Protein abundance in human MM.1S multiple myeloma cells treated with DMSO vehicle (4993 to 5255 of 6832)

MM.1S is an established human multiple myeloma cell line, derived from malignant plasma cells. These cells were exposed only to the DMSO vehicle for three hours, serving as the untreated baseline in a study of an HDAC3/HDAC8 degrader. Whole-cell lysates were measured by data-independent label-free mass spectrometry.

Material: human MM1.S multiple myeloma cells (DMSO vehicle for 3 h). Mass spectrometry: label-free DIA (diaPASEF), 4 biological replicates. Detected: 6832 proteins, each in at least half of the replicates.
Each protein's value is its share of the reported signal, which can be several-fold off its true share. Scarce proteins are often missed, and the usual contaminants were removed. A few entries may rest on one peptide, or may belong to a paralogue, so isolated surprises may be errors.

{"Rank": 4993, "Symbol": "CCND2", "Amount (ppm)": 14}
{"Rank": 4994, "Symbol": "OTULINL", "Amount (ppm)": 14}
{"Rank": 4995, "Symbol": "ATXN1L", "Amount (ppm)": 14}
{"Rank": 4996, "Symbol": "MACO1", "Amount (ppm)": 14}
{"Rank": 4997, "Symbol": "VTI1B", "Amount (ppm)": 14}
{"Rank": 4998, "Symbol": "MRPL51", "Amount (ppm)": 14}
{"Rank": 4999, "Symbol": "GXYLT1", "Amount (ppm)": 14}
{"Rank": 5000, "Symbol": "GUF1", "Amount (ppm)": 14}
{"Rank": 5001, "Symbol": "TAOK1", "Amount (ppm)": 14}
{"Rank": 5002, "Symbol": "SMG9", "Amount (ppm)": 14}
{"Rank": 5003, "Symbol": "CNNM3", "Amount (ppm)": 14}
{"Rank": 5004, "Symbol": "PTPRE", "Amount (ppm)": 14}
{"Rank": 5005, "Symbol": "NXT1", "Amount (ppm)": 14}
{"Rank": 5006, "Symbol": "CCNB2", "Amount (ppm)": 14}
{"Rank": 5007, "Symbol": "ALG9", "Amount (ppm)": 14}
{"Rank": 5008, "Symbol": "STK33", "Amount (ppm)": 14}
{"Rank": 5009, "Symbol": "TAF6", "Amount (ppm)": 14}
{"Rank": 5010, "Symbol": "SERINC3", "Amount (ppm)": 14}
{"Rank": 5011, "Symbol": "CDK12", "Amount (ppm)": 14}
{"Rank": 5012, "Symbol": "SERF2", "Amount (ppm)": 14}
{"Rank": 5013, "Symbol": "NFXL1", "Amount (ppm)": 14}
{"Rank": 5014, "Symbol": "RETREG2", "Amount (ppm)": 14}
{"Rank": 5015, "Symbol": "GALNT3", "Amount (ppm)": 14}
{"Rank": 5016, "Symbol": "AAMDC", "Amount (ppm)": 14}
{"Rank": 5017, "Symbol": "DHTKD1", "Amount (ppm)": 14}
{"Rank": 5018, "Symbol": "GNA11", "Amount (ppm)": 14}
{"Rank": 5019, "Symbol": "WDR13", "Amount (ppm)": 14}
{"Rank": 5020, "Symbol": "CEP85", "Amount (ppm)": 14}
{"Rank": 5021, "Symbol": "PAXIP1", "Amount (ppm)": 14}
{"Rank": 5022, "Symbol": "INIP", "Amount (ppm)": 14}
{"Rank": 5023, "Symbol": "MAP3K2", "Amount (ppm)": 14}
{"Rank": 5024, "Symbol": "ELOVL1", "Amount (ppm)": 14}
{"Rank": 5025, "Symbol": "BUB1", "Amount (ppm)": 14}
{"Rank": 5026, "Symbol": "TMC8", "Amount (ppm)": 14}
{"Rank": 5027, "Symbol": "DMAP1", "Amount (ppm)": 14}
{"Rank": 5028, "Symbol": "MYL6B", "Amount (ppm)": 14}
{"Rank": 5029, "Symbol": "KDSR", "Amount (ppm)": 14}
{"Rank": 5030, "Symbol": "CETN3", "Amount (ppm)": 14}
{"Rank": 5031, "Symbol": "CALCOCO2", "Amount (ppm)": 14}
{"Rank": 5032, "Symbol": "BIRC2", "Amount (ppm)": 14}
{"Rank": 5033, "Symbol": "SMG5", "Amount (ppm)": 14}
{"Rank": 5034, "Symbol": "YRDC", "Amount (ppm)": 14}
{"Rank": 5035, "Symbol": "CD99L2", "Amount (ppm)": 14}
{"Rank": 5036, "Symbol": "RGP1", "Amount (ppm)": 14}
{"Rank": 5037, "Symbol": "TMBIM6", "Amount (ppm)": 14}
{"Rank": 5038, "Symbol": "TCP11L1", "Amount (ppm)": 14}
{"Rank": 5039, "Symbol": "PTMS", "Amount (ppm)": 14}
{"Rank": 5040, "Symbol": "SAP30", "Amount (ppm)": 14}
{"Rank": 5041, "Symbol": "UBR2", "Amount (ppm)": 14}
{"Rank": 5042, "Symbol": "NISCH", "Amount (ppm)": 14}
{"Rank": 5043, "Symbol": "MLF2", "Amount (ppm)": 14}
{"Rank": 5044, "Symbol": "NAF1", "Amount (ppm)": 14}
{"Rank": 5045, "Symbol": "WDR76", "Amount (ppm)": 14}
{"Rank": 5046, "Symbol": "TRMT11", "Amount (ppm)": 14}
{"Rank": 5047, "Symbol": "SLC25A42", "Amount (ppm)": 14}
{"Rank": 5048, "Symbol": "TIMM9", "Amount (ppm)": 14}
{"Rank": 5049, "Symbol": "MOSPD2", "Amount (ppm)": 14}
{"Rank": 5050, "Symbol": "BEND3", "Amount (ppm)": 14}
{"Rank": 5051, "Symbol": "SLC25A40", "Amount (ppm)": 14}
{"Rank": 5052, "Symbol": "BCS1L", "Amount (ppm)": 14}
{"Rank": 5053, "Symbol": "CLIP1", "Amount (ppm)": 14}
{"Rank": 5054, "Symbol": "CRTC1", "Amount (ppm)": 14}
{"Rank": 5055, "Symbol": "PTTG1/PTTG2", "Amount (ppm)": 14}
{"Rank": 5056, "Symbol": "RAD54L2", "Amount (ppm)": 14}
{"Rank": 5057, "Symbol": "WNT5B", "Amount (ppm)": 14}
{"Rank": 5058, "Symbol": "OTUD5", "Amount (ppm)": 14}
{"Rank": 5059, "Symbol": "HELZ", "Amount (ppm)": 14}
{"Rank": 5060, "Symbol": "RBMXL1", "Amount (ppm)": 14}
{"Rank": 5061, "Symbol": "MMS22L", "Amount (ppm)": 13}
{"Rank": 5062, "Symbol": "RBMS1", "Amount (ppm)": 13}
{"Rank": 5063, "Symbol": "GNPTG", "Amount (ppm)": 13}
{"Rank": 5064, "Symbol": "TEC", "Amount (ppm)": 13}
{"Rank": 5065, "Symbol": "RASSF2", "Amount (ppm)": 13}
{"Rank": 5066, "Symbol": "KCTD10", "Amount (ppm)": 13}
{"Rank": 5067, "Symbol": "PET100", "Amount (ppm)": 13}
{"Rank": 5068, "Symbol": "DCAF16", "Amount (ppm)": 13}
{"Rank": 5069, "Symbol": "SWAP70", "Amount (ppm)": 13}
{"Rank": 5070, "Symbol": "ICMT", "Amount (ppm)": 13}
{"Rank": 5071, "Symbol": "PDSS2", "Amount (ppm)": 13}
{"Rank": 5072, "Symbol": "RMND1", "Amount (ppm)": 13}
{"Rank": 5073, "Symbol": "CDK7", "Amount (ppm)": 13}
{"Rank": 5074, "Symbol": "ARRB2", "Amount (ppm)": 13}
{"Rank": 5075, "Symbol": "SAC3D1", "Amount (ppm)": 13}
{"Rank": 5076, "Symbol": "UTP23", "Amount (ppm)": 13}
{"Rank": 5077, "Symbol": "GATC", "Amount (ppm)": 13}
{"Rank": 5078, "Symbol": "PCK2", "Amount (ppm)": 13}
{"Rank": 5079, "Symbol": "DGKE", "Amount (ppm)": 13}
{"Rank": 5080, "Symbol": "KAT8", "Amount (ppm)": 13}
{"Rank": 5081, "Symbol": "NHLRC3", "Amount (ppm)": 13}
{"Rank": 5082, "Symbol": "DIAPH2", "Amount (ppm)": 13}
{"Rank": 5083, "Symbol": "RSBN1L", "Amount (ppm)": 13}
{"Rank": 5084, "Symbol": "DTL", "Amount (ppm)": 13}
{"Rank": 5085, "Symbol": "CENPC", "Amount (ppm)": 13}
{"Rank": 5086, "Symbol": "KRR1", "Amount (ppm)": 13}
{"Rank": 5087, "Symbol": "TMEM87A", "Amount (ppm)": 13}
{"Rank": 5088, "Symbol": "TMCC3", "Amount (ppm)": 13}
{"Rank": 5089, "Symbol": "PIAS4", "Amount (ppm)": 13}
{"Rank": 5090, "Symbol": "DAG1", "Amount (ppm)": 13}
{"Rank": 5091, "Symbol": "SP3", "Amount (ppm)": 13}
{"Rank": 5092, "Symbol": "DPH5", "Amount (ppm)": 13}
{"Rank": 5093, "Symbol": "PHKA1", "Amount (ppm)": 13}
{"Rank": 5094, "Symbol": "POLR2M", "Amount (ppm)": 13}
{"Rank": 5095, "Symbol": "UNC13B", "Amount (ppm)": 13}
{"Rank": 5096, "Symbol": "RGS1", "Amount (ppm)": 13}
{"Rank": 5097, "Symbol": "SGPL1", "Amount (ppm)": 13}
{"Rank": 5098, "Symbol": "DPH7", "Amount (ppm)": 13}
{"Rank": 5099, "Symbol": "TRPT1", "Amount (ppm)": 13}
{"Rank": 5100, "Symbol": "CCDC137", "Amount (ppm)": 13}
{"Rank": 5101, "Symbol": "SLFN5", "Amount (ppm)": 13}
{"Rank": 5102, "Symbol": "PIM2", "Amount (ppm)": 13}
{"Rank": 5103, "Symbol": "MTMR9", "Amount (ppm)": 13}
{"Rank": 5104, "Symbol": "SDSL", "Amount (ppm)": 13}
{"Rank": 5105, "Symbol": "TCEAL4", "Amount (ppm)": 13}
{"Rank": 5106, "Symbol": "RASGRP1", "Amount (ppm)": 13}
{"Rank": 5107, "Symbol": "FBRS", "Amount (ppm)": 13}
{"Rank": 5108, "Symbol": "ZMIZ2", "Amount (ppm)": 13}
{"Rank": 5109, "Symbol": "UBE2F", "Amount (ppm)": 13}
{"Rank": 5110, "Symbol": "GCSAM", "Amount (ppm)": 13}
{"Rank": 5111, "Symbol": "CAAP1", "Amount (ppm)": 13}
{"Rank": 5112, "Symbol": "MIER3", "Amount (ppm)": 13}
{"Rank": 5113, "Symbol": "GPT2", "Amount (ppm)": 13}
{"Rank": 5114, "Symbol": "YIPF6", "Amount (ppm)": 13}
{"Rank": 5115, "Symbol": "MICALL1", "Amount (ppm)": 13}
{"Rank": 5116, "Symbol": "TRUB2", "Amount (ppm)": 13}
{"Rank": 5117, "Symbol": "TTI2", "Amount (ppm)": 13}
{"Rank": 5118, "Symbol": "TNKS1BP1", "Amount (ppm)": 13}
{"Rank": 5119, "Symbol": "AMBRA1", "Amount (ppm)": 13}
{"Rank": 5120, "Symbol": "TMEM201", "Amount (ppm)": 13}
{"Rank": 5121, "Symbol": "TFAP4", "Amount (ppm)": 13}
{"Rank": 5122, "Symbol": "RAB23", "Amount (ppm)": 13}
{"Rank": 5123, "Symbol": "ABHD13", "Amount (ppm)": 13}
{"Rank": 5124, "Symbol": "KNSTRN", "Amount (ppm)": 13}
{"Rank": 5125, "Symbol": "ERCC4", "Amount (ppm)": 13}
{"Rank": 5126, "Symbol": "HELB", "Amount (ppm)": 13}
{"Rank": 5127, "Symbol": "PRORP", "Amount (ppm)": 13}
{"Rank": 5128, "Symbol": "PYGM", "Amount (ppm)": 13}
{"Rank": 5129, "Symbol": "CWC25", "Amount (ppm)": 13}
{"Rank": 5130, "Symbol": "PIK3R1", "Amount (ppm)": 13}
{"Rank": 5131, "Symbol": "ZNF148", "Amount (ppm)": 13}
{"Rank": 5132, "Symbol": "KATNA1", "Amount (ppm)": 13}
{"Rank": 5133, "Symbol": "DCUN1D4", "Amount (ppm)": 13}
{"Rank": 5134, "Symbol": "INO80C", "Amount (ppm)": 13}
{"Rank": 5135, "Symbol": "IFIT5", "Amount (ppm)": 13}
{"Rank": 5136, "Symbol": "MAU2", "Amount (ppm)": 13}
{"Rank": 5137, "Symbol": "ARNT", "Amount (ppm)": 13}
{"Rank": 5138, "Symbol": "ANGEL2", "Amount (ppm)": 13}
{"Rank": 5139, "Symbol": "CTPS2", "Amount (ppm)": 13}
{"Rank": 5140, "Symbol": "ATRIP", "Amount (ppm)": 13}
{"Rank": 5141, "Symbol": "ZDHHC5", "Amount (ppm)": 13}
{"Rank": 5142, "Symbol": "MPV17L2", "Amount (ppm)": 13}
{"Rank": 5143, "Symbol": "SUMO2", "Amount (ppm)": 13}
{"Rank": 5144, "Symbol": "TDP1", "Amount (ppm)": 13}
{"Rank": 5145, "Symbol": "ATF7IP", "Amount (ppm)": 13}
{"Rank": 5146, "Symbol": "RPL7L1", "Amount (ppm)": 13}
{"Rank": 5147, "Symbol": "DLG3", "Amount (ppm)": 13}
{"Rank": 5148, "Symbol": "PPP3R1", "Amount (ppm)": 13}
{"Rank": 5149, "Symbol": "KCTD5", "Amount (ppm)": 13}
{"Rank": 5150, "Symbol": "CHST12", "Amount (ppm)": 13}
{"Rank": 5151, "Symbol": "C16orf54", "Amount (ppm)": 13}
{"Rank": 5152, "Symbol": "TYSND1", "Amount (ppm)": 13}
{"Rank": 5153, "Symbol": "OMA1", "Amount (ppm)": 13}
{"Rank": 5154, "Symbol": "AFDN", "Amount (ppm)": 13}
{"Rank": 5155, "Symbol": "CXADR", "Amount (ppm)": 13}
{"Rank": 5156, "Symbol": "PDCD2", "Amount (ppm)": 13}
{"Rank": 5157, "Symbol": "SP140", "Amount (ppm)": 13}
{"Rank": 5158, "Symbol": "MSH3", "Amount (ppm)": 13}
{"Rank": 5159, "Symbol": "N4BP1", "Amount (ppm)": 13}
{"Rank": 5160, "Symbol": "SPTLC2", "Amount (ppm)": 13}
{"Rank": 5161, "Symbol": "P2RX4", "Amount (ppm)": 13}
{"Rank": 5162, "Symbol": "COQ8B", "Amount (ppm)": 13}
{"Rank": 5163, "Symbol": "P2RY10", "Amount (ppm)": 13}
{"Rank": 5164, "Symbol": "PIP4P1", "Amount (ppm)": 13}
{"Rank": 5165, "Symbol": "EXOC5", "Amount (ppm)": 13}
{"Rank": 5166, "Symbol": "RNF169", "Amount (ppm)": 13}
{"Rank": 5167, "Symbol": "NSRP1", "Amount (ppm)": 13}
{"Rank": 5168, "Symbol": "ECD", "Amount (ppm)": 13}
{"Rank": 5169, "Symbol": "LONP2", "Amount (ppm)": 13}
{"Rank": 5170, "Symbol": "SMPDL3B", "Amount (ppm)": 13}
{"Rank": 5171, "Symbol": "USP20", "Amount (ppm)": 13}
{"Rank": 5172, "Symbol": "MPHOSPH6", "Amount (ppm)": 13}
{"Rank": 5173, "Symbol": "BDH2", "Amount (ppm)": 13}
{"Rank": 5174, "Symbol": "RBFOX2", "Amount (ppm)": 13}
{"Rank": 5175, "Symbol": "HMGN2/HMGN3", "Amount (ppm)": 13}
{"Rank": 5176, "Symbol": "LAT2", "Amount (ppm)": 13}
{"Rank": 5177, "Symbol": "MTO1", "Amount (ppm)": 13}
{"Rank": 5178, "Symbol": "MNAT1", "Amount (ppm)": 12}
{"Rank": 5179, "Symbol": "THADA", "Amount (ppm)": 12}
{"Rank": 5180, "Symbol": "SZRD1", "Amount (ppm)": 12}
{"Rank": 5181, "Symbol": "LIAS", "Amount (ppm)": 12}
{"Rank": 5182, "Symbol": "FBP2", "Amount (ppm)": 12}
{"Rank": 5183, "Symbol": "TAX1BP3", "Amount (ppm)": 12}
{"Rank": 5184, "Symbol": "TYW5", "Amount (ppm)": 12}
{"Rank": 5185, "Symbol": "NSUN5", "Amount (ppm)": 12}
{"Rank": 5186, "Symbol": "SBNO1", "Amount (ppm)": 12}
{"Rank": 5187, "Symbol": "RXRB", "Amount (ppm)": 12}
{"Rank": 5188, "Symbol": "PIGG", "Amount (ppm)": 12}
{"Rank": 5189, "Symbol": "ARHGEF6", "Amount (ppm)": 12}
{"Rank": 5190, "Symbol": "COTL1", "Amount (ppm)": 12}
{"Rank": 5191, "Symbol": "COPRS", "Amount (ppm)": 12}
{"Rank": 5192, "Symbol": "BAZ2A", "Amount (ppm)": 12}
{"Rank": 5193, "Symbol": "PRKAR1B", "Amount (ppm)": 12}
{"Rank": 5194, "Symbol": "C19orf53", "Amount (ppm)": 12}
{"Rank": 5195, "Symbol": "SMG7", "Amount (ppm)": 12}
{"Rank": 5196, "Symbol": "ZYG11B", "Amount (ppm)": 12}
{"Rank": 5197, "Symbol": "MLLT6", "Amount (ppm)": 12}
{"Rank": 5198, "Symbol": "SIRT2", "Amount (ppm)": 12}
{"Rank": 5199, "Symbol": "SIRT1", "Amount (ppm)": 12}
{"Rank": 5200, "Symbol": "NEMP1", "Amount (ppm)": 12}
{"Rank": 5201, "Symbol": "NME6", "Amount (ppm)": 12}
{"Rank": 5202, "Symbol": "TEX30", "Amount (ppm)": 12}
{"Rank": 5203, "Symbol": "NAA35", "Amount (ppm)": 12}
{"Rank": 5204, "Symbol": "CCNDBP1", "Amount (ppm)": 12}
{"Rank": 5205, "Symbol": "SETMAR", "Amount (ppm)": 12}
{"Rank": 5206, "Symbol": "FAM32A", "Amount (ppm)": 12}
{"Rank": 5207, "Symbol": "NOP9", "Amount (ppm)": 12}
{"Rank": 5208, "Symbol": "CCNE1", "Amount (ppm)": 12}
{"Rank": 5209, "Symbol": "RAPH1", "Amount (ppm)": 12}
{"Rank": 5210, "Symbol": "KLHL42", "Amount (ppm)": 12}
{"Rank": 5211, "Symbol": "LGALS8", "Amount (ppm)": 12}
{"Rank": 5212, "Symbol": "ITGB1BP1", "Amount (ppm)": 12}
{"Rank": 5213, "Symbol": "PIK3CG", "Amount (ppm)": 12}
{"Rank": 5214, "Symbol": "DCBLD1", "Amount (ppm)": 12}
{"Rank": 5215, "Symbol": "SPAG5", "Amount (ppm)": 12}
{"Rank": 5216, "Symbol": "SLC25A16", "Amount (ppm)": 12}
{"Rank": 5217, "Symbol": "TOPBP1", "Amount (ppm)": 12}
{"Rank": 5218, "Symbol": "HECA", "Amount (ppm)": 12}
{"Rank": 5219, "Symbol": "MTX3", "Amount (ppm)": 12}
{"Rank": 5220, "Symbol": "GLIPR1", "Amount (ppm)": 12}
{"Rank": 5221, "Symbol": "OSGEPL1", "Amount (ppm)": 12}
{"Rank": 5222, "Symbol": "WWC3", "Amount (ppm)": 12}
{"Rank": 5223, "Symbol": "ARFIP2", "Amount (ppm)": 12}
{"Rank": 5224, "Symbol": "CDC25C", "Amount (ppm)": 12}
{"Rank": 5225, "Symbol": "FIG4", "Amount (ppm)": 12}
{"Rank": 5226, "Symbol": "ATP1B1", "Amount (ppm)": 12}
{"Rank": 5227, "Symbol": "RAB3B", "Amount (ppm)": 12}
{"Rank": 5228, "Symbol": "SH2D4A", "Amount (ppm)": 12}
{"Rank": 5229, "Symbol": "ELP4", "Amount (ppm)": 12}
{"Rank": 5230, "Symbol": "ANAPC5", "Amount (ppm)": 12}
{"Rank": 5231, "Symbol": "TAF12", "Amount (ppm)": 12}
{"Rank": 5232, "Symbol": "BRD3", "Amount (ppm)": 12}
{"Rank": 5233, "Symbol": "GATB", "Amount (ppm)": 12}
{"Rank": 5234, "Symbol": "RNF123", "Amount (ppm)": 12}
{"Rank": 5235, "Symbol": "ERCC2", "Amount (ppm)": 12}
{"Rank": 5236, "Symbol": "KAT5", "Amount (ppm)": 12}
{"Rank": 5237, "Symbol": "CLN3", "Amount (ppm)": 12}
{"Rank": 5238, "Symbol": "CASTOR2", "Amount (ppm)": 12}
{"Rank": 5239, "Symbol": "TSR3", "Amount (ppm)": 12}
{"Rank": 5240, "Symbol": "ATF2", "Amount (ppm)": 12}
{"Rank": 5241, "Symbol": "HPS3", "Amount (ppm)": 12}
{"Rank": 5242, "Symbol": "MB21D2", "Amount (ppm)": 12}
{"Rank": 5243, "Symbol": "CHPF2", "Amount (ppm)": 12}
{"Rank": 5244, "Symbol": "GMNN", "Amount (ppm)": 12}
{"Rank": 5245, "Symbol": "RBM45", "Amount (ppm)": 12}
{"Rank": 5246, "Symbol": "SCYL3", "Amount (ppm)": 12}
{"Rank": 5247, "Symbol": "BLOC1S6", "Amount (ppm)": 12}
{"Rank": 5248, "Symbol": "ZNF217", "Amount (ppm)": 12}
{"Rank": 5249, "Symbol": "MEIS1", "Amount (ppm)": 12}
{"Rank": 5250, "Symbol": "MBD1", "Amount (ppm)": 12}
{"Rank": 5251, "Symbol": "DCP2", "Amount (ppm)": 12}
{"Rank": 5252, "Symbol": "RUNX3", "Amount (ppm)": 12}
{"Rank": 5253, "Symbol": "ATP13A3", "Amount (ppm)": 12}
{"Rank": 5254, "Symbol": "PARD6A", "Amount (ppm)": 12}
{"Rank": 5255, "Symbol": "LRRC8A", "Amount (ppm)": 12}